Title: Ribonic acid gamma-lactone

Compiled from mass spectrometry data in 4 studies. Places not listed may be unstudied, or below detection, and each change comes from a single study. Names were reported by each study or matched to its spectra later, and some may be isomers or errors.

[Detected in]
* feces (Homo sapiens with microbial community); 1 study
* U2OS cells (Homo sapiens); 1 study
* brain (Mesocricetus auratus); 1 study
* cultured cells (Saccharomyces cerevisiae); 1 study